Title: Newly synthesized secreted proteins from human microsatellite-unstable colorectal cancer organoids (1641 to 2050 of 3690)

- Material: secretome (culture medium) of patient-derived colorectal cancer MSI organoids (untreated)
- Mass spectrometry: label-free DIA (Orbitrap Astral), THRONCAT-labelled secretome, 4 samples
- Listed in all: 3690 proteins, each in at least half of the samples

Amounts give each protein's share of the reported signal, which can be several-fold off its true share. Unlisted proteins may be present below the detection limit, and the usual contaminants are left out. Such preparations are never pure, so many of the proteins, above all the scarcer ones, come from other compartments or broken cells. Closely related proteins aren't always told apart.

gene	share (ppm)	detected in	usual location
UROD	9	4/4	cytoplasm and cytosol
ACAA2	8.9	4/4	mitochondrion
KNTC1	8.9	2/4	cytoplasm and nucleus
PCLAF	8.9	4/4	nucleus and cytoplasm
ISG20	8.9	3/4	nucleus and nucleolus
THBS2	8.9	3/4	
GBP1	8.9	2/4	cytoplasmic vesicle membrane and Golgi
SEC11A	8.9	4/4	endoplasmic reticulum
ALDH7A1	8.8	4/4	cytoplasm and cytosol
MAPK3	8.8	4/4	cytoplasm and nucleus
EIF3E	8.8	4/4	cytoplasm and nucleus
MCM2	8.8	3/4	nucleus and chromosome
PPIL4	8.8	3/4	nucleus
TCEA1	8.8	4/4	nucleus
SHMT2	8.8	4/4	mitochondrion and cytoplasm
COPZ1	8.7	4/4	cytoplasm and Golgi
RTCB	8.7	4/4	nucleus and cytoplasm
CLTA	8.7	4/4	cytoplasmic vesicle membrane and membrane
OGFR	8.7	2/4	cytoplasm and nucleus
CSDE1	8.7	4/4	cytoplasm and stress granule
MYL1	8.7	4/4	
AHCYL1/AHCYL2	8.7	3/4	endoplasmic reticulum and cytoplasm
USP5	8.7	4/4	cytoplasm and stress granule
DCPS	8.6	3/4	cytoplasm and nucleus
CCAR1	8.6	4/4	cytoplasm and perinuclear region
YME1L1	8.6	4/4	mitochondrion
PDIA5	8.6	4/4	endoplasmic reticulum
UPF1	8.6	4/4	cytoplasm and p-body
RNASE6	8.6	3/4	secreted and lysosome
ROR1	8.6	4/4	membrane and cell projection
MCM6	8.5	4/4	nucleus and chromosome
ALKBH3	8.5	3/4	nucleus and cytoplasm
UBA2	8.5	4/4	cytoplasm and nucleus
LARS1	8.5	4/4	cytoplasm
RBM25	8.5	4/4	nucleus and cytoplasm
STX12	8.5	4/4	endosome membrane and Golgi
COMP	8.5	4/4	secreted and extracellular space
YKT6	8.4	4/4	cytoplasm and cytosol
TTC38	8.4	3/4	
STX7	8.4	4/4	early endosome membrane
PPP1CA/PPP1CB/PPP1CC	8.4	4/4	cytoplasm and nucleus
IARS1	8.4	4/4	cytoplasm and cytosol
ARF4	8.4	4/4	Golgi and membrane
SERPINH1	8.4	4/4	endoplasmic reticulum
CIRBP	8.4	4/4	nucleus and nucleoplasm
NAA50	8.4	4/4	cytoplasm and nucleus
TCOF1	8.4	4/4	nucleus and nucleolus
GALNT5	8.4	3/4	Golgi
MGMT	8.3	2/4	nucleus
CYB5R2	8.3	4/4	
FHL2	8.3	3/4	cytoplasm and nucleus
RDH12	8.3	2/4	endoplasmic reticulum
CHMP1B	8.3	4/4	cytoplasm and cytosol
STXBP1	8.3	3/4	cytoplasm and cytosol
RAB6A/RAB6B	8.3	3/4	Golgi and cytoplasmic vesicle
TNFRSF10A	8.3	4/4	cell membrane and membrane raft
TREX2	8.2	4/4	nucleus
SRM	8.2	4/4	
EIF3J	8.2	4/4	cytoplasm
AP2M1	8.2	4/4	cell membrane and membrane
CPSF6	8.2	4/4	nucleus and nucleoplasm
NUP62	8.2	2/4	nucleus and nuclear pore complex
TMED2	8.2	4/4	cytoplasmic vesicle membrane and cytoplasmic vesicle
WDR45B	8.2	4/4	preautophagosomal structure and lysosome
SGTA	8.2	4/4	cytoplasm and nucleus
FAM20B	8.2	4/4	Golgi
NMT1	8.1	3/4	cytoplasm and cytosol
APCS	8.1	3/4	secreted
SNRPC	8.1	4/4	nucleus
CHAF1B	8.1	3/4	nucleus and cytoplasm
CYCS	8.1	4/4	mitochondrion
ADI1	8.1	4/4	cytoplasm and nucleus
GALK2	8.1	3/4	
PPM1G	8.1	4/4	cytoplasm and membrane
AIP	8.1	4/4	cytoplasm
AMIGO2	8.1	4/4	cell membrane and nucleus
VPS37B	8.1	4/4	late endosome membrane
MTHFD1	8.1	4/4	cytoplasm
CPM	8.1	4/4	cell membrane
TACC3	8	3/4	cytoplasm and cytoskeleton
ANXA8L1/ANXA8	8	4/4	
CIAPIN1	8	4/4	cytoplasm and nucleus
TXNL4A	8	4/4	nucleus
DUSP3	8	3/4	nucleus and cytoplasm
ARHGAP1	8	4/4	cytoplasm
EHD1	7.9	4/4	recycling endosome membrane and early endosome membrane
CCS	7.9	4/4	cytoplasm
PSMB10	7.9	3/4	cytoplasm and nucleus
CXADR	7.9	4/4	cell membrane and basolateral cell membrane
STAT1	7.9	2/4	cytoplasm and nucleus
DLST	7.9	4/4	mitochondrion and nucleus
EFTUD2	7.9	4/4	nucleus
COPS6	7.9	4/4	nucleus and cytoplasm
ADSL	7.9	4/4	
SPON2	7.9	2/4	secreted and extracellular space
GPC3	7.8	3/4	cell membrane
RANGRF	7.8	3/4	nucleus and cytoplasm
FTO	7.8	4/4	nucleus and cytoplasm
DFFA	7.8	4/4	cytoplasm
KRT20	7.8	3/4	cytoplasm
HMOX1	7.8	4/4	endoplasmic reticulum
RPL24	7.8	4/4	cytoplasm
IGFBP7	7.8	4/4	secreted
TM9SF2	7.7	4/4	endosome membrane and Golgi
COX5A	7.7	4/4	mitochondrion
STS	7.7	4/4	cytoplasmic vesicle and secretory vesicle
VPS4B	7.7	3/4	late endosome membrane
PLA2G3	7.7	3/4	secreted and cell membrane
RBM39	7.7	3/4	nucleus
TMOD3	7.7	4/4	cytoplasm and cytoskeleton
FARSB	7.6	4/4	cytoplasm
PLRG1	7.6	4/4	nucleus
MT-CO2	7.6	4/4	mitochondrion
OCLN	7.6	3/4	cell membrane and cell junction
CDC5L	7.6	4/4	nucleus and cytoplasm
NHLRC3	7.6	4/4	secreted
MAPK14	7.6	4/4	cytoplasm and nucleus
MIA3	7.5	4/4	endoplasmic reticulum
PUDP	7.5	3/4	
CUL3	7.5	4/4	nucleus and Golgi
PACSIN2	7.5	4/4	cytoplasm and cytoskeleton
SRPX2	7.5	2/4	secreted and cytoplasm
PSMD13	7.5	4/4	
RCC1	7.5	4/4	nucleus and chromosome
SRSF6	7.5	4/4	nucleus
ACAT1	7.5	3/4	mitochondrion
LSM6	7.5	3/4	cytoplasm and nucleus
SMS	7.5	3/4	
RUVBL2	7.5	4/4	nucleus and nucleoplasm
SMPD1	7.5	4/4	lysosome and lipid droplet
PAK1	7.4	4/4	cytoplasm and cell junction
UBE2Z	7.4	4/4	cytoplasm and nucleus
EIF3M	7.4	4/4	cytoplasm
MGAT2	7.4	4/4	Golgi
USP15	7.4	4/4	cytoplasm and nucleus
CRYL1	7.4	3/4	cytoplasm
UBE2G1	7.4	4/4	
RPL26/RPL26L1	7.4	4/4	cytoplasm
ZFR	7.3	4/4	nucleus and cytoplasm
COPS2	7.3	4/4	cytoplasm and nucleus
SOD2	7.3	4/4	mitochondrion
OXSR1	7.3	4/4	cytoplasm
DENR	7.3	3/4	cytoplasm
LRP4	7.3	2/4	cell membrane
NUMA1	7.3	4/4	nucleus and nucleoplasm
EIF3L	7.3	4/4	cytoplasm
DRG1	7.2	4/4	nucleus and cytoplasm
LRRC47	7.2	3/4	
KTN1	7.2	4/4	endoplasmic reticulum
ETHE1	7.2	4/4	cytoplasm and nucleus
MARCKS	7.2	4/4	cell membrane and cytoplasm
ATP5PO	7.2	3/4	mitochondrion
LRRFIP1	7.2	4/4	nucleus and cytoplasm
RPL21	7.2	4/4	cytoplasm and cytosol
RAB5C	7.1	4/4	cell membrane and early endosome membrane
SUCLG1	7.1	4/4	mitochondrion
SCP2	7.1	4/4	peroxisome and cytoplasm
MBP	7.1	3/4	myelin membrane and nucleus
THUMPD1	7.1	4/4	
ADAR	7.1	3/4	cytoplasm and nucleus
IL13RA1	7.1	4/4	membrane
PPP6R2	7.1	2/4	cytoplasm
CEMIP2	7.1	4/4	cell membrane
ADIRF	7.1	3/4	nucleus
RSU1	7.1	4/4	
SEMG2	7	3/4	secreted
NDUFV2	7	4/4	mitochondrion
ZC3HAV1	7	3/4	cytoplasm and nucleus
RRM1	7	4/4	cytoplasm
GPR37	7	3/4	cell projection and dendrite
CA11	7	4/4	secreted
NUP98	7	3/4	nucleus and nuclear pore complex
GALNT3	7	4/4	Golgi
SMARCA5	7	3/4	nucleus and chromosome
EIF3B	7	4/4	cytoplasm and stress granule
GATM	6.9	4/4	mitochondrion and cytoplasm
PYGL	6.9	4/4	cytoplasm and cytosol
XPOT	6.9	4/4	nucleus and cytoplasm
C1RL	6.9	4/4	secreted
ATP6V1B2	6.9	4/4	apical cell membrane and melanosome
ACTL6A	6.9	3/4	nucleus
SMARCE1	6.9	3/4	nucleus
AOX1	6.9	4/4	cytoplasm
AGFG1	6.9	4/4	nucleus and cytoplasmic vesicle
DDI2	6.8	4/4	cytoplasm and cytosol
GNB2	6.8	4/4	cytoplasm and perinuclear region
SIN3A	6.8	4/4	nucleus and nucleolus
PTGR1	6.8	3/4	cytoplasm
CGB1/CGB3/CGB7/…	6.8	2/4	secreted
SNRPB2	6.8	4/4	nucleus
NCSTN	6.8	4/4	membrane and cytoplasmic vesicle membrane
IGFBP5	6.7	4/4	secreted and cytoplasm
PNPO	6.7	3/4	
MXRA5	6.7	2/4	secreted
TMPRSS2	6.7	4/4	cell membrane and secreted
AK3	6.7	4/4	mitochondrion
EGFR	6.7	4/4	cell membrane and endoplasmic reticulum
DYNLRB1	6.7	3/4	cytoplasm and cytoskeleton
HSPBP1	6.7	4/4	
ACOT13	6.7	4/4	cytoplasm and cytosol
SF3A3	6.7	4/4	nucleus
HK1	6.7	4/4	mitochondrion and cytoplasm
LTBP3	6.6	4/4	secreted and extracellular space
RIDA	6.6	4/4	cytoplasm and nucleus
DARS1	6.6	4/4	cytoplasm and cytosol
HSD17B10	6.6	4/4	mitochondrion
UBE2L3/UBE2L5	6.5	4/4	nucleus and cytoplasm
ARFGAP3	6.5	3/4	cytoplasm and Golgi
FAHD1	6.5	4/4	mitochondrion and cytoplasm
GP2	6.5	3/4	zymogen granule membrane and secreted
FGFR1	6.5	3/4	cell membrane and nucleus
XYLT2	6.5	4/4	Golgi and secreted
GTF2B	6.5	3/4	nucleus and chromosome
TBL1XR1	6.5	3/4	nucleus
PXN	6.4	4/4	cytoplasm and cytoskeleton
GCA	6.4	3/4	cytoplasm and cytoplasmic granule membrane
ACVR1	6.4	4/4	membrane
AAMDC	6.4	4/4	cytoplasm
FZD2/FZD7	6.4	4/4	membrane and cell membrane
ACIN1	6.4	4/4	nucleus and nucleoplasm
TUBGCP6	6.4	3/4	cytoplasm and cytoskeleton
RAB21	6.4	4/4	endoplasmic reticulum and Golgi
FGFBP2	6.4	2/4	secreted and extracellular space
OSBP	6.3	4/4	cytoplasm and cytosol
SUPT16H	6.3	4/4	nucleus and chromosome
DDB2	6.3	4/4	nucleus and chromosome
ETNK1	6.3	3/4	cytoplasm
ENY2	6.3	4/4	nucleus and nucleoplasm
CHMP5	6.3	4/4	cytoplasm and cytosol
ATRN	6.3	4/4	cell membrane and secreted
AIMP1	6.3	4/4	nucleus and cytoplasm
AP1G1	6.3	4/4	Golgi and cytoplasmic vesicle
EXOSC9	6.3	4/4	cytoplasm and nucleus
UBQLN1	6.2	3/4	cytoplasm and nucleus
LANCL1	6.2	4/4	cytoplasm and cell membrane
PAK2	6.2	4/4	cytoplasm and nucleus
UBE2H	6.2	3/4	
AP3B1	6.2	3/4	cytoplasmic vesicle and clathrin-coated vesicle membrane
SNX5	6.2	4/4	endosome and early endosome
DHRS11	6.2	4/4	secreted
XXYLT1	6.2	4/4	endoplasmic reticulum
RALY	6.2	4/4	nucleus
NLN	6.2	4/4	mitochondrion and cytoplasm
STT3A	6.2	4/4	endoplasmic reticulum
FBN2	6.1	4/4	secreted and extracellular space
RPL14	6.1	4/4	cytoplasm
PLXNA1	6.1	4/4	cell membrane
MYH4	6.1	3/4	cytoplasm and myofibril
GNPDA2	6.1	4/4	cytoplasm
NPC1	6	4/4	late endosome membrane and lysosome
EBP	6	4/4	endoplasmic reticulum and nucleus
PLAA	6	4/4	nucleus and cytoplasm
PABPN1	6	3/4	nucleus and cytoplasm
NUDT1	6	3/4	cytoplasm and cytosol
BBOX1	6	4/4	cytoplasm
AP2S1	5.9	4/4	cell membrane and membrane
LAMTOR5	5.9	3/4	lysosome and cytoplasm
PHB1	5.9	4/4	mitochondrion and nucleus
TCN2	5.9	4/4	secreted
QSOX2	5.9	4/4	membrane and secreted
CARD18	5.9	2/4	
EXOSC2	5.9	4/4	cytoplasm and nucleus
SH3GL1	5.9	3/4	cytoplasm and early endosome membrane
AGA	5.9	4/4	lysosome
RPIA	5.9	4/4	
SEC24C	5.9	4/4	cytoplasmic vesicle and copii-coated vesicle membrane
UFM1	5.9	3/4	nucleus and cytoplasm
MPST	5.8	3/4	cytoplasm and mitochondrion
NRDC	5.8	4/4	mitochondrion and cell projection
CAPNS2	5.8	3/4	cytoplasm and cell membrane
NQO2	5.8	4/4	cytoplasm
NOP2	5.8	4/4	nucleus and nucleolus
KYAT3	5.8	3/4	
GART	5.8	4/4	
FAM171A1	5.8	4/4	cell membrane
ACE2	5.8	2/4	secreted and cell membrane
UBE2S	5.8	4/4	
TOR1B	5.8	3/4	endoplasmic reticulum and nucleus
LUC7L2	5.8	4/4	nucleus and nucleoplasm
CBX5	5.8	3/4	nucleus and chromosome
GCN1	5.7	3/4	cytoplasm
IDH3A	5.7	3/4	mitochondrion
ARPC1A	5.7	4/4	cytoplasm and cytoskeleton
CAB39L	5.7	3/4	
LUC7L3	5.7	4/4	nucleus
DDX23	5.7	4/4	nucleus and chromosome
PODXL2	5.7	3/4	membrane
SEC22B	5.7	4/4	endoplasmic reticulum and Golgi
ACO2	5.6	4/4	mitochondrion
DCTN3	5.6	3/4	cytoplasm and cytoskeleton
PRKDC	5.6	4/4	nucleus and nucleolus
CHMP2B	5.6	3/4	cytoplasm and cytosol
SMAP	5.6	4/4	
CRYAB	5.6	3/4	cytoplasm and nucleus
SPARCL1	5.6	4/4	secreted and extracellular space
DIP2B	5.6	4/4	cell projection and dendrite
ATP5PF	5.6	3/4	mitochondrion
SUB1	5.6	4/4	nucleus
NOP14	5.6	4/4	nucleus and nucleolus
DAD1	5.6	4/4	endoplasmic reticulum
NUP153	5.6	3/4	nucleus and nuclear pore complex
JMJD8	5.5	3/4	endoplasmic reticulum and cytoplasm
CNPY2	5.5	4/4	endoplasmic reticulum
PPP1R2/PPP1R2B	5.5	4/4	
NLGN2	5.5	4/4	cell membrane and postsynaptic cell membrane
TNPO3	5.5	3/4	nucleus and cytoplasm
LZIC	5.5	3/4	
TJP1	5.5	4/4	cell membrane and cell junction
EIF3K	5.5	3/4	nucleus and cytoplasm
COPS3	5.5	3/4	cytoplasm and nucleus
MGAT4B	5.5	4/4	Golgi
SEPTIN10	5.4	4/4	cytoplasm and cytoskeleton
NEFL	5.4	3/4	cell projection and axon
ST3GAL4	5.4	4/4	Golgi and secreted
TTC13	5.4	4/4	
PSPC1	5.4	4/4	nucleus and nucleolus
FGFR3	5.4	4/4	cell membrane and cytoplasmic vesicle
HEBP1	5.4	4/4	cytoplasm
ECI1	5.4	3/4	mitochondrion
ACSS2	5.4	3/4	cytoplasm and cytosol
MCM5	5.4	4/4	nucleus and chromosome
THYN1	5.4	3/4	nucleus
SELENOM	5.4	4/4	cytoplasm and perinuclear region
RBM10	5.4	4/4	nucleus
PAXX	5.4	3/4	nucleus and chromosome
RPL35A	5.3	3/4	cytoplasm
RANBP2	5.3	3/4	nucleus and nuclear pore complex
CCDC80	5.3	3/4	secreted and extracellular space
PPP3CA	5.3	4/4	cytoplasm and cell membrane
HABP2	5.3	2/4	secreted
DDX42	5.3	4/4	cytoplasm and nucleus
SNRPA	5.3	4/4	nucleus
HEXIM1	5.3	4/4	nucleus and cytoplasm
ANXA6	5.3	4/4	cytoplasm and melanosome
MYO1E	5.3	4/4	cytoplasm and cytoskeleton
COX6B1	5.3	3/4	mitochondrion
GATD3	5.3	4/4	mitochondrion
ANLN	5.3	3/4	nucleus and cytoplasm
CHD4	5.3	3/4	nucleus and cytoplasm
TTLL12	5.3	4/4	cytoplasm and midbody
RAE1	5.2	4/4	cytoplasm and nucleus
MAPK13	5.2	3/4	
PTER	5.2	3/4	cytoplasm and cytosol
WDR82	5.2	3/4	nucleus and chromosome
TXN2	5.2	4/4	mitochondrion
ASPH	5.2	4/4	endoplasmic reticulum and sarcoplasmic reticulum membrane
ATG3	5.2	4/4	cytoplasm
MVP	5.2	3/4	cytoplasm and nucleus
DNMT1	5.1	3/4	nucleus
GMPR2	5.1	3/4	
ADGRE5	5.1	4/4	cell membrane and secreted
ARF6	5.1	4/4	cytoplasm and cytosol
HGS	5.1	3/4	cytoplasm and early endosome membrane
TGFB2	5.1	2/4	secreted and extracellular space
RPA2	5.1	3/4	nucleus and pml body
METRN	5.1	4/4	secreted
CBR3	5.1	3/4	cytoplasm
RBM14	5.1	4/4	nucleus and nucleolus
EEA1	5.1	4/4	cytoplasm and early endosome membrane
SEC23A	5.1	4/4	cytoplasmic vesicle and copii-coated vesicle membrane
SAFB	5.1	4/4	nucleus
SRA1	5.1	3/4	nucleus and cytoplasm
ENAH	5	4/4	cytoplasm and cytoskeleton
COL14A1	5	3/4	secreted and extracellular space
DEFA6	5	3/4	secreted and cytoplasmic vesicle
VASP	5	4/4	cytoplasm and cytoskeleton
UHRF1	5	3/4	nucleus
ANGPTL4	5	3/4	secreted and extracellular space
IGBP1	5	4/4	cytoplasm
CFH	4.9	3/4	secreted
TPX2	4.9	4/4	nucleus and cytoplasm
CKM	4.9	3/4	cytoplasm
SBSPON	4.9	2/4	secreted and extracellular space
SSNA1	4.9	3/4	nucleus and cytoplasm
LARP7	4.9	3/4	nucleus and nucleoplasm
RMDN1	4.9	4/4	cytoplasm and cytoskeleton
SCARB1	4.9	4/4	cell membrane and membrane
NAPA	4.9	3/4	cell membrane
PREPL	4.9	3/4	cytoplasm and cytosol
SNRPGP15/SNRPG	4.8	4/4	nucleus
TATDN1	4.8	4/4	nucleus
SLC39A14	4.8	4/4	cell membrane and apical cell membrane
B4GALT3	4.8	4/4	Golgi
RPE	4.8	4/4	
NELFA	4.8	3/4	nucleus
B3GNT2	4.8	4/4	Golgi
PLIN3	4.8	4/4	lipid droplet and endosome membrane
CASP7	4.8	3/4	cytoplasm and cytosol
PALLD	4.8	4/4	cytoplasm and cytoskeleton
PRSS35	4.8	2/4	secreted
TNPO1	4.8	4/4	cytoplasm and nucleus
LRIG3	4.7	4/4	cell membrane and cytoplasmic vesicle membrane
SEMA5A	4.7	2/4	membrane
CFDP1	4.7	4/4	chromosome and centromere
SEZ6L2	4.7	4/4	cell membrane and endoplasmic reticulum
IRF2BP2	4.7	4/4	cytoplasm and nucleus
DCTN1	4.7	4/4	cytoplasm and cytoskeleton
MRPL12	4.7	4/4	mitochondrion
TNFRSF10B	4.7	4/4	membrane
HLA-DRA	4.7	2/4	cell membrane and endoplasmic reticulum
RCN2	4.7	4/4	endoplasmic reticulum
DBNL	4.7	3/4	cytoplasm and cytoskeleton
PRPF6	4.7	4/4	nucleus and nucleoplasm
PDGFRL	4.7	3/4	secreted
ETFA	4.7	4/4	mitochondrion
GGPS1	4.7	4/4	cytoplasm and perinuclear region
RBM12	4.7	4/4	nucleus
VAMP7	4.7	3/4	cytoplasmic vesicle and secretory vesicle membrane
HMOX2	4.7	3/4	microsome membrane and endoplasmic reticulum
FHL1	4.6	4/4	cytoplasm and nucleus